**Xylem sap proteome of susceptible tomato (cv. C32) colonized by the endophyte Fusarium oxysporum Fo47**

Roots of four-week-old Fusarium-susceptible tomato plants were dip-inoculated with spores of Fusarium oxysporum strain Fo47, a non-pathogenic endophyte that protects plants against Fusarium wilt. Two weeks later, xylem sap was collected by bleeding from cut stems and pooled from many plants. The endophyte colonizes roots and stems without causing disease.

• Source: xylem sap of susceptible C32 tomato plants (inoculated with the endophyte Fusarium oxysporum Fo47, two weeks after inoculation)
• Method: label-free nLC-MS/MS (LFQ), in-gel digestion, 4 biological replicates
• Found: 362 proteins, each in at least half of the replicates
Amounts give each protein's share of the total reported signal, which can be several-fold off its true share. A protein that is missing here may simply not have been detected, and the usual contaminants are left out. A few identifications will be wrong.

| id | name | share (ppm) | seen in |
| --- | --- | --- | --- |
| LOC101264237 | Peptidase A1 domain-containing protein | 68000 | 4/4 |
| K4DGU7 | Uncharacterized protein | 57000 | 4/4 |
| K4DBB0 | Uncharacterized protein | 56000 | 4/4 |
| K4DG27 | Uncharacterized protein | 52000 | 4/4 |
| K4BVR0 | Uncharacterized protein | 48000 | 4/4 |
| K4C131 | Uncharacterized protein | 36000 | 4/4 |
| K4B033 | Uncharacterized protein | 35000 | 4/4 |
| K4DCX7 | Uncharacterized protein | 33000 | 4/4 |
| K4AUE2 | Peroxidase | 29000 | 4/4 |
| K4BD63 | Uncharacterized protein | 29000 | 4/4 |
| K4BVU1 | Uncharacterized protein | 27000 | 4/4 |
| K4D338 | Uncharacterized protein | 25000 | 4/4 |
| K4B277 | Peroxidase | 24000 | 4/4 |
| Q944F3 | Arabinosidase ARA-1 | 22000 | 4/4 |
| K4C145 | Uncharacterized protein | 21000 | 4/4 |
| K4BVA5 | Uncharacterized protein | 21000 | 4/4 |
| K4D0Y5 | Uncharacterized protein | 21000 | 4/4 |
| K4CVF8 | Uncharacterized protein | 20000 | 4/4 |
| K4CXC8 | Uncharacterized protein | 19000 | 4/4 |
| K4BUP8 | Uncharacterized protein | 18000 | 4/4 |
| TBG5 | Beta-galactosidase | 15000 | 4/4 |
| K4BCJ4 | Peroxidase | 15000 | 4/4 |
| K4BUV9 | Uncharacterized protein | 14000 | 4/4 |
| K4CPE5 | Uncharacterized protein | 13000 | 4/4 |
| TAP1 | Suberization-associated anionic peroxidase 1 | 12000 | 4/4 |
| K4B267 | Uncharacterized protein | 11000 | 4/4 |
| EXLA1 | Expansin-like protein | 9500 | 4/4 |
| K4CEV0 | Uncharacterized protein | 8900 | 4/4 |
| K4D4J0 | Pectinesterase | 8800 | 4/4 |
| K4ASJ7 | Peroxidase | 8600 | 4/4 |
| K4CFF0 | Peroxidase | 7300 | 4/4 |
| K4C8U3 | Uncharacterized protein | 5700 | 4/4 |
| CYP-3 | Cysteine proteinase 3 | 5100 | 4/4 |
| K4CVC3 | Uncharacterized protein | 4800 | 4/4 |
| K4AX61 | Uncharacterized protein | 4600 | 4/4 |
| K4BG30 | Peroxidase | 4400 | 4/4 |
| K4BVZ8 | Uncharacterized protein | 4200 | 4/4 |
| SlArf | SlArf protein ( Xyl3protein ) | 4000 | 4/4 |
| K4BU57 | Uncharacterized protein | 3900 | 4/4 |
| K4C9K1 | Carboxypeptidase | 3900 | 4/4 |
| K4AZ93 | Uncharacterized protein | 3700 | 4/4 |
| K4BMB8 | Uncharacterized protein | 3600 | 4/4 |
| K4C1C0 | Peroxidase | 3400 | 4/4 |
| K4BTH7 | Peroxidase | 3400 | 4/4 |
| K4CMF9 | Uncharacterized protein | 3300 | 4/4 |
| K4DBU6 | Uncharacterized protein | 3200 | 4/4 |
| K4CZD6 | Uncharacterized protein | 3100 | 4/4 |
| K4CQF5 | Uncharacterized protein | 3000 | 4/4 |
| K4B6T2 | Peroxidase | 2900 | 4/4 |
| K4CBM5 | Uncharacterized protein | 2900 | 4/4 |
| K4ASJ6 | Peroxidase | 2800 | 4/4 |
| K4DCS5 | Uncharacterized protein | 2700 | 4/4 |
| K4BEV1 | Alpha-galactosidase | 2500 | 4/4 |
| K4B143 | Uncharacterized protein | 2500 | 4/4 |
| K4BAL4 | Uncharacterized protein | 2400 | 4/4 |
| K4BDL3 | Peroxidase | 2400 | 4/4 |
| K4CXN7 | Uncharacterized protein | 2300 | 4/4 |
| K4BG34 | Uncharacterized protein | 2300 | 4/4 |
| K4BTI7 | Uncharacterized protein | 2300 | 4/4 |
| P69B | P69B protein | 2300 | 4/4 |
| K4BCJ8 | Patatin | 2200 | 4/4 |
| K4CIQ4 | Uncharacterized protein | 2200 | 4/4 |
| SODCC.5/SODCC.1 | Superoxide dismutase [Cu-Zn] 2 | 2100 | 4/4 |
| K4C1C1 | Peroxidase | 2000 | 3/4 |
| K4CAY2 | Uncharacterized protein | 2000 | 4/4 |
| C14 | Low-temperature-induced cysteine proteinase | 1900 | 4/4 |
| K4CAY1 | Uncharacterized protein | 1900 | 4/4 |
| PR-5x | Osmotin-like protein PR-5x | 1900 | 4/4 |
| K4AXG2 | Uncharacterized protein | 1800 | 4/4 |
| K4D2M7 | Uncharacterized protein | 1800 | 4/4 |
| K4D691 | Uncharacterized protein | 1800 | 4/4 |
| CHI17 | Acidic 27 kDa endochitinase | 1800 | 4/4 |
| K4B6X9 | Uncharacterized protein | 1700 | 4/4 |
| CHI3 | Acidic 26 kDa endochitinase | 1700 | 4/4 |
| K4CGU8 | Malate dehydrogenase | 1700 | 4/4 |
| K4AXP0 | Uncharacterized protein | 1700 | 4/4 |
| K4BPB8 | Uncharacterized protein | 1600 | 4/4 |
| K4D9N3 | Carboxypeptidase | 1600 | 4/4 |
| K4BDK1 | Uncharacterized protein | 1600 | 4/4 |
| K4BXU9 | Purple acid phosphatase | 1500 | 4/4 |
| K4AX84 | Purple acid phosphatase | 1500 | 4/4 |
| K4BBH7 | Uncharacterized protein | 1500 | 4/4 |
| K4CBF7 | Xyloglucan endotransglucosylase/hydrolase | 1500 | 4/4 |
| K4BII5 | Xyloglucan endotransglucosylase/hydrolase | 1500 | 4/4 |
| K4CHJ1 | Uncharacterized protein | 1500 | 4/4 |
| K4CAA1 | Peroxidase | 1400 | 4/4 |
| K4CNR8 | Uncharacterized protein | 1300 | 4/4 |
| K4CNY6 | Uncharacterized protein | 1300 | 4/4 |
| K4B3H0 | Uncharacterized protein | 1300 | 4/4 |
| LOC100529103 | Beta-hexosaminidase | 1200 | 4/4 |
| K4BFF2 | Xyloglucan endotransglucosylase/hydrolase | 1200 | 4/4 |
| Q01413 | Glucan endo-1,3-beta-glucosidase B | 1100 | 4/4 |
| K4B273 | Uncharacterized protein | 1100 | 4/4 |
| K4C5I8 | Peroxidase | 1100 | 4/4 |
| K4BZT8 | Uncharacterized protein | 1100 | 4/4 |
| LapN | Neutral leucine aminopeptidase, chloroplastic | 1100 | 4/4 |
| K4CHZ2 | Uncharacterized protein | 1000 | 4/4 |
| K4CQ91 | Uncharacterized protein | 1000 | 4/4 |
| K4BVN4 | Uncharacterized protein | 990 | 4/4 |
| K4DI33 | Uncharacterized protein | 980 | 4/4 |
| K4D1H0 | Uncharacterized protein | 970 | 4/4 |
| LOC100500729 | Alpha-mannosidase | 950 | 4/4 |
| AFRR | Monodehydroascorbate reductase | 940 | 4/4 |
| K4BAP4 | Uncharacterized protein | 920 | 4/4 |
| K4DC68 | Purple acid phosphatase | 910 | 4/4 |
| K4BQ58 | Uncharacterized protein | 860 | 4/4 |
| K4B1G8 | Uncharacterized protein | 840 | 4/4 |
| K4CI69 | Uncharacterized protein | 840 | 4/4 |
| K4CEY0 | Peroxidase | 820 | 4/4 |
| K4BY93 | Alpha-galactosidase | 820 | 4/4 |
| K4B7U9 | Uncharacterized protein | 810 | 4/4 |
| K4CLQ7 | Uncharacterized protein | 800 | 4/4 |
| K4BIG5 | Uncharacterized protein | 790 | 4/4 |
| K4CFC3 | Uncharacterized protein | 780 | 4/4 |
| K4CNZ0 | Uncharacterized protein | 770 | 4/4 |
| K4CX04 | Uncharacterized protein | 770 | 4/4 |
| PR1B1 | Pathogenesis-related leaf protein 6 | 750 | 4/4 |
| K4BUF6 | Uncharacterized protein | 730 | 4/4 |
| K4ATR4 | Carboxypeptidase | 720 | 4/4 |
| FRK2 | Fructokinase-2 | 710 | 4/4 |
| K4D1N6 | Uncharacterized protein | 710 | 4/4 |
| K4B8T1 | Uncharacterized protein | 690 | 4/4 |
| K4DCW2 | Uncharacterized protein | 670 | 4/4 |
| sbt3 | Subtilisin-like protease SBT3 | 660 | 4/4 |
| K4B7U5 | Uncharacterized protein | 650 | 4/4 |
| K4CUU2 | Uncharacterized protein | 650 | 4/4 |
| K4B172 | Uncharacterized protein | 620 | 4/4 |
| K4CA23 | Peroxidase | 610 | 4/4 |
| K4B9T4 | Lactoylglutathione lyase | 580 | 4/4 |
| K4BXC1 | Uncharacterized protein | 560 | 4/4 |
| K4BE45 | Uncharacterized protein | 560 | 4/4 |
| K4B0Q2 | Uncharacterized protein | 550 | 4/4 |
| K4CM66 | Uncharacterized protein | 540 | 4/4 |
| K4B553 | Ferredoxin--NADP reductase | 530 | 4/4 |
| K4BNM2 | Uncharacterized protein | 520 | 4/4 |
| K4CQB8 | Uncharacterized protein | 500 | 4/4 |
| K4C8U4 | Uncharacterized protein | 500 | 4/4 |
| K4CA83 | Laccase | 490 | 4/4 |
| K4CBN7 | Purple acid phosphatase | 490 | 4/4 |
| K4CH57 | Uncharacterized protein | 490 | 4/4 |
| TAP2 | Suberization-associated anionic peroxidase 2 | 480 | 4/4 |
| K4D9N7 | Uncharacterized protein | 470 | 4/4 |
| Rcr3 | Cysteine protease | 450 | 4/4 |
| K4B9P3 | Pectinesterase | 450 | 4/4 |
| K4D3L8 | Uncharacterized protein | 440 | 4/4 |
| K4D1T4 | Uncharacterized protein | 440 | 4/4 |
| K4CIG7 | Uncharacterized protein | 440 | 4/4 |
| K4BMW0 | Uncharacterized protein | 430 | 4/4 |
| K4CFP9 | Uncharacterized protein | 420 | 4/4 |
| K4BJT6 | Uncharacterized protein | 410 | 4/4 |
| K4BNM3 | Uncharacterized protein | 400 | 4/4 |
| K4AYV3 | Uncharacterized protein | 380 | 4/4 |
| K4DD05 | Uncharacterized protein | 370 | 4/4 |
| K4DDL2 | Uncharacterized protein | 360 | 4/4 |
| K4BYG6 | Glyceraldehyde-3-phosphate dehydrogenase | 360 | 4/4 |
| K4ASJ5 | Peroxidase | 360 | 4/4 |
| sbt4b | SBT4B protein | 360 | 4/4 |
| K4CP59 | Uncharacterized protein | 360 | 4/4 |
| CHI9 | Basic 30 kDa endochitinase | 350 | 4/4 |
| K4BHW5 | Uncharacterized protein | 350 | 4/4 |
| K4B1X7 | Uncharacterized protein | 340 | 4/4 |
| K4B3X5 | Uncharacterized protein | 340 | 4/4 |
| K4B469 | Uncharacterized protein | 330 | 4/4 |
| K4BQ22 | Uncharacterized protein | 330 | 4/4 |
| K4B835 | Uncharacterized protein | 320 | 4/4 |
| K4DHT7 | Carboxypeptidase | 320 | 4/4 |
| K4BNU8 | Uncharacterized protein | 320 | 4/4 |
| K4DH18 | Uncharacterized protein | 320 | 4/4 |
| PGH1 | Enolase | 320 | 4/4 |
| K4CEI4 | Pectinesterase | 320 | 4/4 |
| K4AXB4 | Uncharacterized protein | 310 | 3/4 |
| K4DBC4 | Aconitate hydratase | 310 | 4/4 |
| K4C726 | Uncharacterized protein | 300 | 4/4 |
| K4BKK1 | Uncharacterized protein | 290 | 4/4 |
| Q08307 | Polyphenol oxidase E, chloroplastic | 290 | 4/4 |
| K4C1S1 | Laccase | 280 | 4/4 |
| K4CW40 | Malate dehydrogenase | 280 | 4/4 |
| K4BDC7 | Uncharacterized protein | 280 | 4/4 |
| K4B2Y3 | Uncharacterized protein | 270 | 4/4 |
| K4AXP6 | Uncharacterized protein | 260 | 4/4 |
| K4BKF6 | Aldose 1-epimerase | 260 | 4/4 |
| K4BFN4 | Uncharacterized protein | 250 | 4/4 |
| K4C3A0 | Uncharacterized protein | 250 | 4/4 |
| TD2 | Threonine dehydratase 2 biosynthetic, chloroplastic | 240 | 4/4 |
| K4BPK4 | Uncharacterized protein | 230 | 4/4 |
| K4B088 | Uncharacterized protein | 220 | 4/4 |
| K4DAZ0 | Uncharacterized protein | 220 | 4/4 |
| K4B533 | Uncharacterized protein | 220 | 4/4 |
| K4B1G1 | Uncharacterized protein | 210 | 4/4 |
| SODCP.2 | Superoxide dismutase [Cu-Zn], chloroplastic | 210 | 4/4 |
| K4CLQ0 | Uncharacterized protein | 200 | 4/4 |
| K4DGL5 | Uncharacterized protein | 200 | 4/4 |
| K4CR90 | Uncharacterized protein | 200 | 4/4 |
| SBPase | Chloroplast sedoheptulose-1,7-bisphosphatase | 200 | 4/4 |
| K4D358 | Uncharacterized protein | 200 | 4/4 |
| K4DD79 | Uncharacterized protein | 200 | 4/4 |
| K4CHA5 | Uncharacterized protein | 190 | 4/4 |
| K4BK30 | Uncharacterized protein | 190 | 4/4 |
| K4AXM7 | Uncharacterized protein | 190 | 4/4 |
| K4C994 | Uncharacterized protein | 180 | 4/4 |
| K4BHP0 | Pectinesterase | 180 | 4/4 |
| K4DHE9 | Uncharacterized protein | 180 | 4/4 |
| K4C0T5 | Peroxidase | 180 | 4/4 |
| K4C947 | Uncharacterized protein | 180 | 4/4 |
| K4C9N8 | Uncharacterized protein | 170 | 4/4 |
| K4B9B8 | Uncharacterized protein | 170 | 4/4 |
| K4CVB2 | Pectinesterase | 170 | 4/4 |
| K4BUA4 | Uncharacterized protein | 160 | 4/4 |
| K4D401 | Uncharacterized protein | 160 | 4/4 |
| K4D9R9 | Uncharacterized protein | 160 | 4/4 |
| K4C1Q9 | Peroxidase | 160 | 4/4 |
| K4BEX6 | Uncharacterized protein | 160 | 4/4 |
| K4CAF8 | Carboxypeptidase | 160 | 4/4 |
| K4DCX9 | Uncharacterized protein | 160 | 4/4 |
| K4ASQ6 | Uncharacterized protein | 150 | 4/4 |
| K4BVG7 | Uncharacterized protein | 150 | 4/4 |
| K4C2E8 | Beta-hexosaminidase | 150 | 4/4 |
| K4D3V6 | Uncharacterized protein | 140 | 4/4 |
| K4BB24 | Uncharacterized protein | 140 | 4/4 |
| K4D8J7 | Uncharacterized protein | 140 | 4/4 |
| K4C6L0 | Protein disulfide-isomerase | 130 | 4/4 |
| K4AY49 | Uncharacterized protein | 130 | 4/4 |
| K4AXN9 | Uncharacterized protein | 130 | 4/4 |
| K4CAF9 | Carboxypeptidase | 130 | 4/4 |
| K4BUT9 | Uncharacterized protein | 130 | 4/4 |
| LeGAD2 | Glutamate decarboxylase | 130 | 4/4 |
| K4DAZ7 | Uncharacterized protein | 120 | 4/4 |
| K4BQE7 | Uncharacterized protein | 120 | 4/4 |
| K4CRB9 | Uncharacterized protein | 120 | 4/4 |
| K4B1S4 | Uncharacterized protein | 120 | 4/4 |
| K4BJU1 | Uncharacterized protein | 120 | 4/4 |
| K4D3G8 | Pectinesterase | 110 | 3/4 |
| K4CVF0 | Uncharacterized protein | 110 | 4/4 |
| K4CEP2 | Uncharacterized protein | 110 | 4/4 |
| K4CYB7 | Uncharacterized protein | 100 | 4/4 |
| K4BP29 | Alpha-galactosidase | 99 | 4/4 |
| K4B348 | Peroxidase | 96 | 3/4 |
| K4CGA2 | Uncharacterized protein | 93 | 3/4 |
| K4C8D8 | Uncharacterized protein | 92 | 4/4 |
| K4CAH4 | Uncharacterized protein | 92 | 4/4 |
| TCTP | Translationally-controlled tumor protein homolog | 91 | 4/4 |
| PMEU1 | Pectinesterase/pectinesterase inhibitor U1 | 89 | 4/4 |
| K4CB67 | Carboxypeptidase | 84 | 4/4 |
| K4BCJ6 | Peroxidase | 83 | 4/4 |
| K4BSP6 | Uncharacterized protein | 83 | 2/4 |
| K4CCH4 | Pectinesterase | 82 | 4/4 |
| K4CQE1 | Peroxidase | 82 | 4/4 |
| K4B4Z2 | Uncharacterized protein | 78 | 4/4 |
| K4D601 | Uncharacterized protein | 76 | 4/4 |
| K4C5Y2 | Pectinesterase | 75 | 3/4 |
| K4B3M4 | Uncharacterized protein | 71 | 4/4 |
| K4B2Z5 | Uncharacterized protein | 71 | 4/4 |
| K4DBV2 | Uncharacterized protein | 71 | 4/4 |
| K4BHZ1 | Peroxidase | 69 | 4/4 |
| K4CAN0 | Uncharacterized protein | 69 | 3/4 |
| K4BSK4 | Uncharacterized protein | 68 | 4/4 |
| K4CBX5 | Purple acid phosphatase | 68 | 4/4 |
| K4DC06 | Uncharacterized protein | 65 | 4/4 |
| K4CF87 | Uncharacterized protein | 64 | 4/4 |
| K4D804 | Uncharacterized protein | 62 | 4/4 |
| K4DHM7 | Uncharacterized protein | 60 | 4/4 |
| K4B0D3 | Uncharacterized protein | 60 | 3/4 |
| K4BF33 | Uncharacterized protein | 59 | 4/4 |
| K4BRG8 | Uncharacterized protein | 58 | 4/4 |
| K4BKV8 | Uncharacterized protein | 58 | 4/4 |
| K4CS23 | Uncharacterized protein | 57 | 4/4 |
| TIV1 | Acid beta-fructofuranosidase | 56 | 4/4 |
| HXK4 | Phosphotransferase | 56 | 4/4 |
| K4CQV5 | Fructose-bisphosphate aldolase | 55 | 4/4 |
| K4BE37 | Uncharacterized protein | 55 | 4/4 |
| rbcL | Ribulose bisphosphate carboxylase large chain | 54 | 2/4 |
| K4BKE1 | Uncharacterized protein | 52 | 3/4 |
| K4C7I2 | Uncharacterized protein | 52 | 4/4 |
| TPM-1 | Osmotin-like protein TPM-1 | 51 | 3/4 |
| PSBP | Oxygen-evolving enhancer protein 2, chloroplastic | 50 | 4/4 |
| K4B9T7 | Uncharacterized protein | 50 | 4/4 |
| LAPA1 | Leucine aminopeptidase A1, chloroplastic | 49 | 4/4 |
| K4DHT1 | Dihydrolipoyl dehydrogenase | 48 | 4/4 |
| LOC101268410 | glucan endo-1,3-beta-D-glucosidase | 48 | 4/4 |
| K4CN23 | Uncharacterized protein | 46 | 4/4 |
| K4CPC2 | Uncharacterized protein | 43 | 4/4 |
| NP24-I | Osmotin-like protein NP24-I | 43 | 4/4 |
| K4BJT7 | Uncharacterized protein | 43 | 3/4 |
| K4BDZ3 | Uncharacterized protein | 43 | 3/4 |
| K4BNA9 | Uncharacterized protein | 42 | 4/4 |
| K4CBF8 | Xyloglucan endotransglucosylase/hydrolase | 41 | 4/4 |
| K4BX34 | Fructose-bisphosphate aldolase | 40 | 4/4 |
| K4BQ85 | Uncharacterized protein | 40 | 2/4 |
| K4BV28 | Uncharacterized protein | 39 | 4/4 |
| K4C2F3 | Uncharacterized protein | 39 | 4/4 |
| K4B399 | Uncharacterized protein | 38 | 4/4 |
| K4D3L0 | Peroxidase | 37 | 3/4 |
| K4D4G1 | Uncharacterized protein | 37 | 3/4 |
| aoc | Allene oxide cyclase | 36 | 3/4 |
| K4CWL0 | Uncharacterized protein | 36 | 4/4 |
| K4B7P1 | Uncharacterized protein | 35 | 4/4 |
| K4C2W9 | Uncharacterized protein | 35 | 4/4 |
| SlpCLV1 | Non-specific serine/threonine protein kinase | 35 | 4/4 |
| PIP1 | Plasmamembrane intrinsic protein 13 | 34 | 4/4 |
| K4CPW5 | Endoglucanase | 34 | 4/4 |
| K4B929 | Uncharacterized protein | 33 | 4/4 |
| K4CPT2 | Trehalase | 33 | 4/4 |
| P47921 | Nucleoside diphosphate kinase | 32 | 3/4 |
| K4CDN0 | Uncharacterized protein | 32 | 4/4 |
| K4B215 | Uncharacterized protein | 31 | 4/4 |
| LOC100191128 | Beta-glucosidase 08 | 30 | 4/4 |
| K4DCX0 | Uncharacterized protein | 30 | 4/4 |
| K4CGD2 | Xyloglucan endotransglucosylase/hydrolase | 29 | 4/4 |
| CHI14 | Basic endochitinase | 28 | 3/4 |
| K4BBN2 | Uncharacterized protein | 28 | 4/4 |
| K4D9N5 | Xyloglucan endotransglucosylase/hydrolase | 27 | 4/4 |
| K4ATJ4 | Peptidyl-prolyl cis-trans isomerase | 26 | 4/4 |
| K4DA58 | Uncharacterized protein | 26 | 3/4 |
| K4CZW8 | Uncharacterized protein | 26 | 4/4 |
| K4D6Q4 | Beta-galactosidase | 24 | 2/4 |
| K4AXW4 | Uncharacterized protein | 24 | 4/4 |
| K4CIH3 | Patatin | 23 | 2/4 |
| K4B2J4 | Uncharacterized protein | 23 | 4/4 |
| SP9D | Protein SELF PRUNING 9D | 23 | 4/4 |
| K4DAM1 | Uncharacterized protein | 22 | 4/4 |
| K4BV68 | Uncharacterized protein | 22 | 4/4 |
| K4BKV5 | Uncharacterized protein | 22 | 4/4 |
| MDHAR | Monodehydroascorbate reductase | 21 | 4/4 |
| K4BTY2 | Uncharacterized protein | 20 | 3/4 |
| K4B989 | Uncharacterized protein | 20 | 2/4 |
| K4C1C9 | Uncharacterized protein | 20 | 3/4 |
| K4AYF1 | Uncharacterized protein | 19 | 3/4 |
| EO | 2-methylene-furan-3-one reductase | 19 | 4/4 |
| K4C8H3 | Uncharacterized protein | 18 | 3/4 |
| K4B6V2 | Uncharacterized protein | 18 | 4/4 |
| K4BD54 | Peroxidase | 18 | 2/4 |
| K4B6F4 | Uncharacterized protein | 17 | 4/4 |
| K4BT67 | Carboxypeptidase | 17 | 4/4 |
| K4B6S9 | Uncharacterized protein | 16 | 2/4 |
| K4D8S6 | Uncharacterized protein | 16 | 2/4 |
| K4B3H8 | Uncharacterized protein | 16 | 4/4 |
| K4BSV7 | Uncharacterized protein | 16 | 2/4 |
| K4BN40 | Uncharacterized protein | 16 | 4/4 |
| K4CFC2 | Uncharacterized protein | 16 | 4/4 |
| K4CPX5 | Uncharacterized protein | 14 | 4/4 |
| K4BDB7 | Uncharacterized protein | 14 | 4/4 |
| K4BJY1 | Uncharacterized protein | 14 | 4/4 |
| K4D6N0 | Uncharacterized protein | 13 | 4/4 |
| K4CWP2 | Beta-galactosidase | 12 | 3/4 |
| K4CQ08 | Uncharacterized protein | 12 | 4/4 |
| K4BP39 | Uncharacterized protein | 11 | 2/4 |
| K4BKV2 | Uncharacterized protein | 11 | 3/4 |
| Q42882 | Glucose-1-phosphate adenylyltransferase small subunit, chloroplastic | 10 | 4/4 |
| K4CUL6 | Uncharacterized protein | 9.6 | 3/4 |
| K4CGQ4 | Uncharacterized protein | 9.2 | 2/4 |
| K4B9M8 | Uncharacterized protein | 8.8 | 4/4 |
| K4D1W4 | Peroxidase | 8.7 | 3/4 |
| K4C7K1 | Uncharacterized protein | 8.6 | 2/4 |
| K4C6W9 | Uncharacterized protein | 8.6 | 2/4 |
| K4C3U1 | Uncharacterized protein | 7.4 | 4/4 |
| K4BHA1 | Uncharacterized protein | 7.2 | 2/4 |
| SAHH | Adenosylhomocysteinase | 6.7 | 2/4 |
| K4CL50 | Uncharacterized protein | 5.4 | 3/4 |
| K4BNT6 | Uncharacterized protein | 3.6 | 2/4 |
| K4CMQ6 | Uncharacterized protein | 3.4 | 2/4 |
| K4AV63 | Uncharacterized protein | 2.8 | 2/4 |
| K4B1C4 | Uncharacterized protein | 1.9 | 2/4 |

An aspartic protease, uncharacterized proteins, cell-wall glycosidases and numerous class III peroxidases make up the top of the list. Pathogenesis-related protein 1-type and Rubisco large chain are detected only at low levels.